## S100A14, Protein S100-A14, Homo sapiens (entries 1 to 184 of 368)

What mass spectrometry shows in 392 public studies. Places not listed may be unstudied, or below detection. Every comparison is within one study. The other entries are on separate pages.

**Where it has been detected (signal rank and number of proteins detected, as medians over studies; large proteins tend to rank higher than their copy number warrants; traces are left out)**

- skin organoid epidermis; rank 26 of 7100 (1 study)
- induced hepatocytes; rank 56 of 5900 (1 study)
- esophageal epithelium; rank 47 of 2500 (1 study)
- amniotic fluid cells; rank 57 of 2700 (1 study)
- SK-BR-3 cells; rank 110 of 5600 (3 studies, 50 to 210)
- PEO1 cells; rank 120 of 6300 (1 study)
- HGEK-16 gingival keratinocytes; rank 84 of 3100 (1 study)
- HGEK-16 gingival keratinocytes (Homo sapiens with Aggregatibacter aphrophilus); rank 89 of 3300 (1 study)
- N/TERT-1 keratinocytes; rank 130 of 6900 (1 study)
- HGEK-16 gingival keratinocytes (Homo sapiens with Aggregatibacter actinomycetemcomitans); rank 97 of 3300 (1 study)
- bronchial epithelial cells; rank 130 of 4600 (2 studies, 67 to 180)
- hepatocyte-like cells; rank 110 of 3300 (1 study)
- HGEK-16 gingival keratinocytes (Homo sapiens with Aggregatibacter aphrophilus with Aggregatibacter actinomycetemcomitans); rank 110 of 3300 (1 study)
- organotypic epidermis; rank 180 of 6700 (1 study)
- epidermis; rank 86 of 1400 (6 studies, 33 to 210)
- endometrial organoids; rank 86 of 1100 (1 study)
- intestinal epithelial cell monolayers; rank 200 of 5500 (1 study)
- epidermis of skin equivalent; rank 170 of 3700 (1 study)
- bronchial epithelial cells (Homo sapiens with Severe acute respiratory syndrome-related coronavirus); rank 210 of 5400 (1 study)
- transplanted colon organoids; rank 200 of 4700 (1 study)
- bronchial epithelial cells (Homo sapiens with Severe acute respiratory syndrome coronavirus 2); rank 230 of 5400 (1 study)
- MCF10A cells; rank 210 of 4500 (10 studies, middle half 95 to 280)
- head and neck squamous cell carcinoma tumor; rank 300 of 9200 (1 study)
- maternal-fetal contact region; rank 120 of 1200 (1 study)
- stratum corneum; rank 230 of 3500 (1 study)
- inner limiting membrane; rank 100 of 670 (1 study)
- hepatic progenitor cells; rank 230 of 3400 (1 study)
- keratinocytes; rank 270 of 4200 (5 studies, 99 to 630)
- alveolar type 2 epithelial cells; rank 220 of 2600 (1 study)
- Huh7 cells (Homo sapiens with Severe acute respiratory syndrome coronavirus 2); rank 280 of 4200 (1 study)
- colon goblet cells; rank 350 of 6800 (1 study)
- HPDE cells; rank 220 of 2500 (1 study)
- epidermal keratinocytes; rank 220 of 2600 (2 studies, 210 to 230)
- MDA-MB-415 cells; rank 300 of 4000 (1 study)
- buccal epithelial cells; rank 100 of 440 (1 study)
- saliva; rank 100 of 470 (7 studies, 67 to 600)
- gingiva; rank 180 of 1400 (1 study)
- intestine; rank 240 of 2200 (1 study)
- jejunal enteroids; rank 420 of 6700 (1 study)
- HBEC3-KT cells; rank 350 of 4600 (1 study)
- esophagus; rank 280 of 2800 (6 studies, 63 to 1000)
- LS180 cells; rank 560 of 11000 (1 study)
- intestinal organoid monolayers (Homo sapiens with microbial community); rank 430 of 6300 (1 study)
- N/TERT keratinocytes; rank 380 of 4700 (1 study)
- gingival crevicular fluid (Homo sapiens with microbial community); rank 280 of 2500 (1 study)
- EGI-1 cells; rank 430 of 5800 (1 study)
- 3D intestinal model; rank 200 of 1100 (1 study)
- cultured breast cell line; rank 530 of 6900 (1 study)
- epiretinal membrane; rank 220 of 1200 (1 study)
- urothelial cells (Homo sapiens with BK polyomavirus); rank 580 of 7500 (1 study)
- MFM223 and MDA-MB-231 cells; rank 570 of 6900 (1 study)
- enteroids; rank 550 of 6300 (1 study)
- urothelial cells; rank 660 of 7500 (1 study)
- CuFi-5 cells; rank 480 of 3700 (1 study)
- embryo; rank 280 of 1200 (1 study)
- colon organoids; rank 570 of 4800 (2 studies, 530 to 600)
- 3D intestinal model (Homo sapiens with Entamoeba histolytica); rank 290 of 1200 (1 study)
- municipal wastewater influent (microbial community with Homo sapiens); rank 780 of 9000 (1 study)
- duodenum; rank 310 of 1300 (2 studies, 250 to 380)
- patient-derived tumoroids; rank 700 of 6600 (1 study)
- alveoli; rank 330 of 1400 (1 study)
- skin epidermis; rank 140 of 240 (1 study)
- hair shaft; rank 190 of 440 (2 studies, 170 to 200)
- tonsil; rank 630 of 5000 (1 study)
- MDA-MB-468 cells; rank 680 of 5600 (5 studies, 260 to 930)
- AGS cells; rank 670 of 5300 (3 studies, 630 to 1600)
- skin dermal-epidermal junction; rank 280 of 920 (1 study)
- limbal epithelial stem cells; rank 610 of 4100 (1 study)
- HCC1937 cells; rank 620 of 4100 (1 study)
- uterine fluid; rank 480 of 2400 (1 study)
- A431 cells; rank 770 of 6200 (4 studies, 250 to 1900)
- amnion; rank 460 of 2100 (1 study)
- BT-474 cells; rank 780 of 6100 (3 studies, 220 to 2300)
- OKF6/TERT1 cells; rank 650 of 4100 (1 study)
- intracranial artery; rank 210 of 420 (1 study)
- CaOV3 cells; rank 730 of 5000 (1 study)
- cervix; rank 230 of 460 (1 study)
- vagina (microbial community with Homo sapiens); rank 240 of 520 (1 study)
- HaCaT cells; rank 500 of 2200 (10 studies, middle half 200 to 640)
- LS1034 cells; rank 960 of 7900 (1 study)
- skin; rank 480 of 1900 (14 studies, middle half 350 to 800)
- small airway; rank 560 of 2600 (1 study)
- gastric cancer cell lines; rank 960 of 7500 (1 study)
- naive B cells; rank 480 of 1800 (1 study)
- jejunal enterocytes; rank 890 of 6200 (1 study)
- NUGC-4 cells; rank 550 of 2300 (1 study)
- luminal progenitor cells; rank 870 of 5800 (1 study)
- tubulointerstitium; rank 410 of 1300 (1 study)
- jejunal mucosa; rank 920 of 6400 (1 study)
- dermis; rank 450 of 1500 (2 studies, 400 to 500)
- saliva (microbial community with Homo sapiens); rank 410 of 1200 (2 studies, 260 to 550)
- H441 cells; rank 1000 of 7600 (3 studies, 250 to 2700)
- SCaBER cells; rank 870 of 5400 (1 study)
- bile duct; rank 830 of 4600 (1 study)
- sputum; rank 530 of 1800 (3 studies, 130 to 1500)
- ocular surface; rank 500 of 1600 (1 study)
- inner foreskin; rank 300 of 580 (1 study)
- KYSE-270 cells; rank 1100 of 8300 (1 study)
- HSC-6 cells; rank 730 of 3200 (1 study)
- colon cancer cells; rank 1000 of 6100 (1 study)
- SQ20B cells; rank 740 of 3200 (1 study)
- oral squamous cell carcinoma tissue; rank 540 of 1700 (1 study)
- KM12 cells; rank 1100 of 6700 (1 study)
- pancreatic ductal adenocarcinoma cells; rank 510 of 1400 (1 study)
- pancreatic tumor epithelium; rank 760 of 3200 (1 study)
- gastric tumor tissue; rank 530 of 1500 (1 study)
- HPAF-II cells; rank 880 of 3800 (2 studies, 620 to 1100)
- outer foreskin; rank 350 of 600 (1 study)
- RERF-LC-KJ cells; rank 820 of 3300 (1 study)
- OVCAR-3 cells; rank 1300 of 7300 (3 studies, 830 to 2000)
- epithelium overlying fibroblastic foci; rank 750 of 2500 (1 study)
- DLD-1 cells; rank 980 of 4200 (8 studies, middle half 800 to 1200)
- oral squamous cell carcinoma; rank 1000 of 4600 (1 study)
- MCF-7 cells; rank 1100 of 4400 (26 studies, middle half 790 to 1500)
- SK-MEL-2 cells; rank 1300 of 6600 (1 study)
- BxPC-3 cells; rank 960 of 3300 (3 studies, 690 to 960)
- arterial media; rank 430 of 670 (1 study)
- ileal surface epithelium; rank 550 of 1100 (1 study)
- honeycomb cyst airway; rank 1000 of 3500 (1 study)
- pancreatic duct-like organoids; rank 1200 of 5200 (2 studies, 500 to 2000)
- CD8+ T cells; rank 780 of 2100 (1 study)
- urine; rank 830 of 2300 (3 studies, 630 to 1300)
- OE19 cells; rank 1000 of 3200 (1 study)
- HT-29 cells; rank 1600 of 8300 (4 studies, 810 to 2100)
- A431/CCKBR cells; rank 1100 of 3500 (1 study)
- ileum; rank 1100 of 3500 (1 study)
- craniopharyngioma; rank 1100 of 3600 (1 study)
- B cells; rank 920 of 2400 (2 studies, 770 to 1100)
- CHP-212 cells; rank 820 of 1900 (1 study)
- gastric tumor stroma; rank 740 of 1500 (1 study)
- dental plaque (microbial community with Homo sapiens); rank 950 of 2500 (1 study)
- type 1 skeletal muscle fibers; rank 830 of 1900 (1 study)
- NUGC cells; rank 930 of 2200 (1 study)
- SK-MEL-28 cells; rank 2100 of 11000 (1 study)
- GP2d cells; rank 1600 of 6200 (1 study)
- glomeruli; rank 1200 of 3300 (2 studies, 130 to 2200)
- tear fluid and conjunctival cells; rank 670 of 1100 (1 study)
- nasal epithelium ALI culture (Homo sapiens with Severe acute respiratory syndrome coronavirus 2); rank 1300 of 4300 (1 study)
- breast tumor; rank 1200 of 3200 (5 studies, 540 to 3200)
- blastocyst; rank 1600 of 5800 (1 study)
- Caco-2 cells (Homo sapiens with Severe acute respiratory syndrome coronavirus 2); rank 1600 of 6100 (2 studies, 1100 to 2100)
- PL45 cells; rank 1000 of 2500 (1 study)
- Hep3B2.1-7 cells; rank 1700 of 6600 (1 study)
- colon mucosa; rank 1300 of 3700 (4 studies, 700 to 1900)
- colorectal cancer organoids; rank 1700 of 6200 (3 studies, 570 to 3000)
- colon; rank 1500 of 4400 (5 studies, 740 to 2200)
- HCT116 cells; rank 1600 of 5300 (31 studies, middle half 1100 to 2300)
- bronchoalveolar lavage fluid; rank 940 of 1800 (1 study)
- HaCaT cells (Homo sapiens with Human alphaherpesvirus 1); rank 1700 of 5800 (1 study)
- air-liquid interface bronchial epithelial cultures (Homo sapiens with Rhinovirus C); rank 970 of 1900 (1 study)
- CFPAC-1 cells; rank 1000 of 2200 (2 studies)
- anus; rank 1100 of 2600 (1 study)
- MCF7 and T47D cells; rank 2000 of 7400 (1 study)
- rectal cancer; rank 1400 of 4000 (1 study)
- glomerulus; rank 870 of 1400 (3 studies, 210 to 1800)
- BT-20 cells; rank 1800 of 6000 (2 studies, 760 to 2800)
- ascending colon; rank 1100 of 2300 (1 study)
- MCF7-TR cells; rank 860 of 1300 (1 study)
- fibroblastic foci; rank 1200 of 2700 (1 study)
- JSQ-3 cells; rank 1400 of 3300 (1 study)
- nasal epithelium ALI culture; rank 1600 of 4300 (1 study)
- HPAC cells; rank 1200 of 2400 (3 studies, 1000 to 1400)
- SW1990 cells; rank 2100 of 7000 (1 study)
- Capan-2 cells; rank 1200 of 2400 (3 studies, 1100 to 1600)
- colorectal adenoma; rank 1800 of 5200 (2 studies, 1800 to 1900)
- MKN45 cells; rank 1300 of 2400 (1 study)
- granulosa cells; rank 1800 of 5200 (2 studies, 690 to 3000)
- gastric tumor tissue immune cells; rank 1000 of 1600 (1 study)
- H292 cells; rank 1100 of 1700 (1 study)
- SCC-25 cells; rank 1500 of 3300 (1 study)
- OE33 cells; rank 1900 of 5500 (1 study)
- skeletal muscle fibers; rank 1100 of 1800 (2 studies, 880 to 1400)
- tumor interstitial fluid; rank 1300 of 2200 (1 study)
- SNU-C5 cells (Homo sapiens with Escherichia coli); rank 2600 of 9100 (1 study)
- Merkel cell carcinoma xenograft tumor (Homo sapiens with Mus musculus); rank 2800 of 11000 (1 study)
- HPNE cells; rank 1900 of 4900 (1 study)
- breast cell lines; rank 1300 of 2300 (1 study)
- hESC-derived organoids; rank 2300 of 7200 (1 study)
- intracellular in epithelial cells (Pseudomonas aeruginosa with Homo sapiens); rank 1800 of 4200 (1 study)
- colorectal tumor; rank 1900 of 4700 (4 studies, 1300 to 2200)
- pancreatic cancer cell lines; rank 1700 of 3500 (1 study)
- H1944 cells; rank 1500 of 2700 (1 study)
- choroid plexus organoids; rank 2300 of 6300 (1 study)
- pancreatic tumor; rank 2500 of 7600 (3 studies, 1500 to 2900)